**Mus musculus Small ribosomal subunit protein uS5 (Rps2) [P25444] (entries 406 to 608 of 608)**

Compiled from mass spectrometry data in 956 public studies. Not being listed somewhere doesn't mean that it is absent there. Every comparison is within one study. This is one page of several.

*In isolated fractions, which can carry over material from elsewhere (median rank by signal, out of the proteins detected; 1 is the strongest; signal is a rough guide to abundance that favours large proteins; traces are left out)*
• brain, pericentric heterochromatin; rank 120 of 2800 (1 study)
• small intestinal epithelial cells, membranes; rank 180 of 6400 (1 study)
• splenic dendritic cells, intracellular compartment; rank 91 of 1500 (1 study)
• pluripotent stem cells, chromatin; rank 180 of 5600 (1 study)
• GT1-7 cells, mitochondria; rank 150 of 3400 (1 study)
• placenta, extracellular vesicles; rank 90 of 1200 (1 study)
• thymus, ribosomes; rank 40 of 230 (1 study)
• brown adipocytes, mitochondria; rank 150 of 3200 (1 study)
• pancreas, soluble fraction; rank 190 of 4000 (1 study)
• brain, extracellular vesicles; rank 150 of 2300 (2 studies, 36 to 260)
• C2C12 cells, nucleus; rank 240 of 5800 (1 study)
• embryonic stem cells, acid-extracted histones; rank 110 of 1200 (1 study)
• MIN6 cells, extracellular vesicles; rank 100 of 1100 (1 study)
• cytotoxic T cells, extracellular vesicles; rank 120 of 1500 (1 study)
• pachytene/diplotene/diakinesis spermatocytes, chromatin; rank 150 of 2000 (1 study)
• lung, nuclear extract; rank 280 of 7400 (1 study)
• B16-F10 cells, protein aggregates; rank 120 of 1400 (1 study)
• liver, cytoplasm; rank 270 of 6600 (1 study)
• brain endothelial cells, extracellular vesicles; rank 240 of 4900 (1 study)
• liver, membranes; rank 200 of 3500 (1 study)
• Neuro-2a cells, soluble fraction; rank 120 of 1300 (1 study)
• Matrigel, extracellular matrix; rank 75 of 460 (1 study)
• T-cell blasts, T-cell immunological synaptosomes; rank 200 of 3300 (1 study)
• hepatic stellate cells, membranes; rank 220 of 3900 (1 study)
• embryonic fibroblasts, chromatin gradient fraction 3; rank 110 of 990 (1 study)
• cortical neuron soma, soma; rank 280 of 5800 (1 study)
• brown adipose tissue, mitochondria; rank 240 of 4300 (1 study)
• cerebral cortex, cytosol; rank 340 of 8200 (1 study)
• pancreas, extracellular matrix-enriched fraction; rank 130 of 1200 (1 study)
• brain, nucleus; rank 210 of 3100 (1 study)
• retina, membranes; rank 200 of 2600 (2 studies, 180 to 230)
• embryonic fibroblasts, membranes; rank 240 of 3700 (1 study)
• adipocytes, extracellular vesicles; rank 170 of 1800 (1 study)
• heart, decellularized extracellular matrix; rank 210 of 2600 (1 study)
• dermal microvascular endothelial cells, extracellular vesicles; rank 240 of 3300 (1 study)
• liver, pericentric heterochromatin; rank 200 of 2100 (1 study)
• 4T1 cells, big extracellular vesicles; rank 110 of 620 (1 study)
• skeletal muscle, insoluble fraction; rank 180 of 1800 (1 study)
• inferior colliculus, synaptosome-enriched P2 fraction; rank 300 of 4700 (1 study)
• MH-S cells, extracellular vesicles; rank 300 of 4300 (1 study)
• liver, nucleus; rank 240 of 2800 (1 study)
• brain, synaptic vesicles; rank 260 of 3100 (1 study)
• 4T1 cells, extracellular vesicles; rank 150 of 1100 (1 study)
• kidney, nuclear extract; rank 400 of 7200 (1 study)
• 9091 pancreatic cancer cells, culture medium; rank 240 of 2700 (1 study)
• splenic dendritic cells, plasma membrane; rank 170 of 1400 (1 study)
• liver, extracellular matrix; rank 250 of 2800 (1 study)
• embryonic fibroblasts, chromatin gradient fraction 4; rank 210 of 1900 (1 study)
• bone marrow, membranes; rank 450 of 8500 (1 study)
• RAW264.7 cells, culture medium; rank 130 of 680 (1 study)
• C2C12 myotubes, culture medium; rank 170 of 1200 (1 study)
• leptotene/zygotene spermatocytes, chromatin; rank 210 of 1700 (1 study)
• brain microvessels, microvascular fragments; rank 480 of 9100 (1 study)
• retina photoreceptor segments, photoreceptor segments; rank 290 of 3000 (1 study)
• 8661 pancreatic cancer cells, culture medium; rank 270 of 2600 (1 study)
• hepatocytes, culture medium; rank 200 of 1400 (1 study)
• hippocampus, cytosol; rank 470 of 7800 (1 study)
• gastrocnemius muscle, soluble fraction; rank 350 of 4300 (1 study)
• pancreas, peptide fraction (molecular weight cut-off filtrate); rank 120 of 470 (1 study)
• embryonic fibroblasts, cytoplasm; rank 250 of 2000 (1 study)
• RAW264.7 cells, exosomes; rank 160 of 790 (1 study)
• K7M2 cells, extracellular vesicles; rank 150 of 700 (1 study)
• hippocampus, autophagic vesicles; rank 240 of 1800 (1 study)
• tail tendon, soluble fraction; rank 290 of 2600 (1 study)
• spleen, integral membranes; rank 270 of 2200 (1 study)
• epiblast stem cells, chromatin; rank 370 of 4000 (1 study)
• lung, extracellular vesicles; rank 310 of 2600 (1 study)
• cultured cancer cell lines, extracellular vesicles; rank 220 of 1400 (1 study)
• B16-F10 cells, extracellular vesicles; rank 250 of 1500 (1 study)
• heart left ventricle, soluble fraction; rank 400 of 3800 (1 study)
• bone marrow-derived macrophages, culture medium; rank 220 of 1200 (1 study)
• lung, soluble fraction; rank 290 of 1900 (1 study)
• Neuro-2a cells, insoluble fraction; rank 200 of 800 (1 study)
• liver, extracellular vesicles; rank 260 of 1400 (1 study)
• kidney, extracted fraction; rank 340 of 2300 (1 study)
• liver, post-nuclear supernatant; rank 450 of 3800 (1 study)
• embryonic stem cells, chromatin; rank 480 of 4200 (3 studies, 250 to 850)
• RAW264.7 cells, extracellular vesicles; rank 230 of 930 (1 study)
• cerebral cortex, synaptosomes; rank 600 of 6400 (2 studies, 570 to 620)
• brain endothelial cells, culture medium; rank 340 of 2000 (1 study)
• gonadal white adipocytes, culture medium; rank 640 of 6900 (1 study)
• iKras PDAC cells, OOPS organic phase; rank 410 of 2600 (1 study)
• bone marrow-derived macrophages, extracellular vesicles; rank 230 of 830 (1 study)
• spinal cord, insoluble fraction; rank 490 of 3800 (1 study)
• lung, insoluble fraction; rank 360 of 2000 (1 study)
• 3T3-J2 fibroblasts, culture medium; rank 270 of 1100 (1 study)
• embryonic stem cells, nuclear extract; rank 470 of 3200 (2 studies, 270 to 680)
• bone marrow c-Kit+ cells, culture medium; rank 280 of 1000 (1 study)
• hippocampus, synaptosomes; rank 600 of 4800 (5 studies, 530 to 1000)
• tail tendon, high salt/SDS extract; rank 300 of 1100 (1 study)
• hippocampus, soluble fraction; rank 350 of 1500 (1 study)
• intestinal organoids, mitochondria; rank 480 of 2700 (1 study)
• bone marrow neutrophils, neutrophil extracellular traps; rank 650 of 4600 (1 study)
• primary hepatocytes, culture medium; rank 510 of 2900 (1 study)
• cerebral cortex, synaptic fraction; rank 400 of 1700 (1 study)
• heart, membranes; rank 600 of 3800 (2 studies, 310 to 890)
• retina outer nuclear layer, outer nuclear layer; rank 560 of 3200 (1 study)
• E0771 LM2 cells, plasma membrane; rank 590 of 3300 (1 study)
• primary hepatocytes, insoluble fraction; rank 500 of 2200 (1 study)
• primary myoblasts, cytoplasm; rank 660 of 3800 (1 study)
• RAW264.7 cells, phagosomes; rank 570 of 2800 (1 study)
• reprogrammed hepatocytes, culture medium; rank 440 of 1700 (1 study)
• forebrain excitatory neurons, nucleus; rank 510 of 2100 (1 study)
• B16-F1 cells, extracellular vesicles; rank 440 of 1500 (1 study)
• cortical cultures, culture medium; rank 580 of 2500 (1 study)
• heart, mitochondria; rank 490 of 1700 (2 studies, 410 to 570)
• hippocampus, P2 membrane fraction; rank 640 of 2900 (1 study)
• brain, mitochondria; rank 600 of 2400 (1 study)
• astrocytes, culture medium; rank 770 of 3400 (1 study)
• bone marrow neutrophils, neutrophil extracellular traps (Mus musculus with SFTS virus); rank 870 of 4200 (1 study)
• striatum, synaptic membranes; rank 740 of 3000 (1 study)
• cortical cultures, culture medium (Mus musculus with Human alphaherpesvirus 1); rank 700 of 2600 (1 study)
• early differentiated embryonic stem cells, chromatin; rank 930 of 4200 (1 study)
• hippocampus, synaptic membranes; rank 820 of 2900 (1 study)
• cerebellum, synaptic membranes; rank 850 of 3000 (1 study)
• brain, membranes; rank 1100 of 4000 (2 studies, 990 to 1100)
• brain and spinal cord, myelin; rank 1300 of 4400 (1 study)
• striatum, synaptosomes; rank 1800 of 7800 (1 study)
• cerebral cortex, synaptoneurosomes; rank 2100 of 8600 (1 study)

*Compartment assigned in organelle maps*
• ribosome; kidney, liver, tibialis anterior muscle

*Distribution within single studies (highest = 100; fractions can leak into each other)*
• blastocyst 100, morula 28, metaphase II oocytes 12, germinal vesicle oocytes 8, down to 1-cell embryo 4
• liver 100, kidney 58, brain 28
• thymus 100, spleen 89, lung 29, kidney 19
• blastocyst 100, morula 58, 8-cell embryo 37, MII oocytes 27, down to late 2-cell embryo 19
• liver 100, kidney 57, brain 31
• bone marrow 100, spleen 87, large intestine 59, liver 55, down to skeletal muscle 25
• paw skin 100, dorsal root ganglion 64, dorsal spinal cord 24, sciatic nerve 21
• fractions of neural stem cells: cytosol 100, whole 58, nucleus 21
• fractions of 4T1 cells: 2800 g pellet 100, small extracellular vesicles 75, large extracellular vesicles 49, blebbisomes 16, down to motile vesicles 1

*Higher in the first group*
• mouse oocytes and preimplantation embryos | 8-cell embryo vs 4-cell embryo | 1.9x (n=3)
• primary B cells from mouse lymph nodes, activated in culture | LPS + IL-4 stimulation vs naive | 2.7x (n=3)
• primary B cells from mouse lymph nodes | activated vs naive | 5.1x (n=3)
• CD19+ B cells sorted from lymph nodes of adult C57BL/6 mice | LPS and IL-4 (24 h) vs naive | 3.4x (n=3)
• B cells purified from lymph nodes of adult C57BL/6 mice | anti-CD40 (40 h) vs naive | 2x (n=3)
• B cells purified from lymph nodes of adult C57BL/6 mice | anti-CD40 + IL-4 (40 h) vs naive | 2.8x (n=3)
• B cells purified from lymph nodes of adult C57BL/6 mice | anti-IgM (40 h) vs naive | 3.6x (n=3)
• B cells purified from lymph nodes of adult C57BL/6 mice | anti-IgM + anti-CD40 (40 h) vs naive | 3.6x (n=3); this study has 2 more such comparisons
• blastocysts from C57BL/6J female x PWK/PhJ male mice, cultured in vitro from 8-cell embryos vs full-grown oocytes of C57BL/6J female mice | blastocyst vs full-grown oocyte | 3.1x (n=2)
• single pre-implantation mouse embryos | mTOR inhibitor (2 days) vs normal E4.5 | 1.7x (n=5)
• CD8+ T cells from wild-type mice | CD3/CD28 stimulation for 48 h vs not stimulated, Foxk1 knockout | 1.5x (n=4)
• cochleae of male BALB/c mice vs cochleae of adult male BALB/c mice | neonatal vs normal-hearing adult | 2.3x (n=3)
• ribosome-associated proteins enriched by RAPIDASH from mouse E14 embryonic stem cells vs ribosome-containing sucrose cushion pellet from mouse E14 embryonic stem cells | RAPIDASH eluate vs sucrose cushion pellet | 1.4x (n=3)
• medium conditioned for 24 h by gonadal white adipose tissue adipocytes from high-fat-diet-fed mice | medium from Atg7 knockout adipocytes vs medium from wild type adipocytes, both on high-fat diet | 1.7x (n=4)
• heart tissue of mice | heterozygous Chchd10 mutant knock-in vs wild type | 1.4x (n=4)
• hearts of mice | AAV wild-type Rbm20 vs PBS, in wild-type mice | 1.4x (n=4)
• intestinal epithelial cells isolated from the colon of mice | wild-type Citrobacter rodentium infection vs uninfected | 1.4x (n=2)
• mitochondria isolated from liver of adult C3H/HeJ mice | DEN-induced tumor vs saline-treated liver | 1.6x (n=8)
• mitochondria isolated from liver of adult C3H/HeJ mice | DEN-induced tumor vs nontumor tissue of DEN-treated mice | 1.6x (n=9)
• liver of LAP-tTA/tetO-MYC mice | MYC-driven hepatocellular carcinoma (MYC on) vs normal liver (MYC off) | 1.9x (n=9)
• cultured primary mouse mast cells | IgE, IL-4 and IL-33 vs untreated | 1.6x (n=4)
• oocyte-like cells (mini-oocytes) induced in culture from mouse embryonic stem cells vs fully grown oocytes collected from ovaries of mice | 4F mini-oocytes (day 21) vs in vivo fully grown oocytes | 2.1x (n=3)
• naive CD4+ T cells purified from spleens of mice | 24 h activation with anti-CD3/CD28 vs resting, young mice | 1.9x (n=3)
• primary hepatocytes isolated from liver of adult male C57BL/6NTac mice and 2D-cultured vs liver of adult male C57BL/6NTac mice | 24 h 2D culture of primary hepatocytes vs whole liver | 2x (n=8)
• right ventricle of mice | Pkp2 conditional knockout vs control | 1.3x (n=5)
• flow-sorted splenic CD4+ T cells from Plasmodium chabaudi-infected mice at day 6 of infection | activated (CD11a-positive) vs control (CD11a-negative) CD4+ T cells, in P2rx7 knockout mice | 1.6x (n=3)
• tears of adult female mice | corneal abrasion (18 h) vs basal, in Pax6+/+ mice | 1.5x (n=5)

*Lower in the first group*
• conditioned medium of lethally irradiated mouse 3T3-J2 fibroblast feeder cells | low-quality vs standard-quality feeder layer, medium at 16 h | 1.6x (n=3)
• secreted proteins in concentrated culture supernatant of mouse 9091 pancreatic cancer cells | trametinib plus nintedanib (3 days) vs untreated | 1.7x (n=3)
• secreted proteins in concentrated culture supernatant of mouse 9091 pancreatic cancer cells | trametinib plus nintedanib (7 days) vs untreated | 1.9x (n=3)
• adipocyte-derived extracellular vesicles from epididymal white adipose tissue of male C57BL/6J mice, isolated by ultracentrifugation | obese vs lean mice, ultracentrifugation-isolated AdEVs | 1.7x (n=4)
• primary B cells from mouse lymph nodes | MYCi361 vs untreated, both activated | 1.6x (n=3)
• conditioned medium (secretome) of cultured wild-type mouse bone marrow-derived macrophages | M1 polarisation vs M0, wild-type macrophages | 1.7x (n=4)
• brain of C57BL/6J mice | 4 weeks vs 1 week of age | 1.9x (n=9)
• crude synaptic vesicle fraction from brains of mice | 3 months vs 1 month old, wild type | 1.7x (n=3)
• brown adipose tissue of mice | 12 weeks high-fat diet vs chow diet, in wild type | 1.4x (n=4)
• cultured mouse cells with mutant ZNG1 vs cultured mouse cells with wild-type ZNG1 | ZNG1 mutant vs wild type, both with Beng50 | 1.7x (n=4)
• mouse E14 embryonic stem cells | mTOR inhibitor (48 h) vs untreated | 1.5x (n=3)
• neutrophils differentiated from mouse Hoxb8 cells for 4 days vs mouse Hoxb8 cell-derived progenitors, before differentiation | day 4 neutrophils vs day 0 progenitors, control cells | 2.4x (n=3)
• matrix vesicles isolated from extracellular matrix of MC3T3-E1 mouse osteoblast cultures | day 21 vs day 7 of osteogenic differentiation | 3.3x (n=3)
• SILAC heavy-labelled mouse MIN6 insulinoma cells | lean-mouse adipocyte EVs (SEC) vs vehicle | 1.7x (n=4)
• SILAC heavy-labelled mouse MIN6 insulinoma cells | lean-mouse adipocyte EVs (ultracentrifugation) vs vehicle | 1.7x (n=4)
• SILAC heavy-labelled mouse MIN6 insulinoma cells | obese-mouse adipocyte EVs (ultracentrifugation) vs vehicle | 1.7x (n=4)
• myofibrillar fraction of gastrocnemius muscle of male CD2F1 mice | C26 cancer cachexia vs saline-injected control | 2.1x (n=6)
• back skin of mice | old vs young | 1.4x (n=4)

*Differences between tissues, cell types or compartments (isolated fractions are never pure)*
• extracellular vesicles from mouse 4T1 breast cancer cells | MoVes vs small EVs | 45x lower (n=3)
• extracellular vesicles from mouse 4T1 breast cancer cells | MoVes vs large EVs | 37x lower (n=3)
• Mus musculus | brain capillary fraction vs whole brain lysate | 1.7x higher (n=4)
• Mus musculus | GFP-positive interneurons vs GFP-negative cells, both sham | 2x higher (n=6)
• Mus musculus | dorsal spinal cord vs dorsal root ganglia | 2.5x lower (n=6)
• Mus musculus | kidney vs brain | 2x higher (n=2)
• Mus musculus | kidney vs brain | 1.8x higher (n=2)
• Mus musculus nuclear extract | kidney vs liver, ZT4 | 2.9x lower (n=3)
• Mus musculus nuclear extract | kidney vs liver, ZT7 | 3.3x lower (n=3)
• Mus musculus | liver vs kidney | 1.3x higher (n=4)
• Mus musculus | liver vs brain | 3.5x higher (n=2)
• Mus musculus | liver vs brain | 3.2x higher (n=2)
• Mus musculus membranes | lung vs liver | 1.8x lower (n=3)
• Mus musculus nuclear extract | lung vs liver, ZT7 | 4.7x lower (n=3)
• mouse neural stem cells | nucleus vs whole cell input | 2.8x lower (n=4)
• mouse neural stem cells | nucleus vs cytosol | 4.9x lower (n=4)
• Mus musculus | sorted mast cells vs total peritoneal exudate cells | 1.6x lower (n=6)
• Mus musculus | outer nuclear layer vs photoreceptor segments, in control mice | 2.4x lower (n=6)
• Mus musculus T-cell blasts | TIS vs parental cell lysate | 1.6x lower (n=3)
• Mus musculus T-cell blasts | exosomes vs parental cell lysate | 2.3x higher (n=3)
• Mus musculus T-cell blasts | TIS vs parental cell lysate | 2.1x higher (n=3)

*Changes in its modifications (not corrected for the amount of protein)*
• S249 phosphorylation (P25444): mouse embryonic stem cells grown in SILAC medium | etoposide (0.5 µM, 4 h) vs untreated | 1.5x lower (n=2)
• S264 phosphorylation (P25444): mouse 3T3-L1 adipocytes differentiated in culture | chronic insulin vs untreated, both insulin-stimulated | 1.6x lower (n=4)
• S264 phosphorylation (P25444): mouse Ba/F3 pro-B cells expressing JAK2 | JAK2 V617F vs wild-type JAK2, both untreated | 1.7x lower (n=4)
• S264 phosphorylation (P25444): quiescent primary lung fibroblasts from mice, grown to confluence in culture | 450 mOsm/l medium vs 350 mOsm/l control, both at 37 °C | 1.3x lower (n=2)
• S264 phosphorylation (P25444): quiescent primary lung fibroblasts from mice, grown to confluence in culture | 32 °C vs 37 °C, both in 350 mOsm/l medium | 1.9x lower (n=2)
• S281 phosphorylation (P25444): mouse Ba/F3 pro-B cells expressing JAK2 | EPO vs untreated, wild-type JAK2 | 5.1x higher (n=4)
• S281 phosphorylation (P25444): hippocampus of adult male C57BL/6N mice | pilocarpine-induced status epilepticus vs mock treatment, both 4 h after, diazepam given to both | 1.5x lower (n=4)
• Y248 phosphotyrosine (P25444): mouse NMuMG mammary epithelial cells stably expressing the indicated construct | Fgfr2 lacking exon 18 vs full-length Fgfr2 | 2.1x lower (n=3)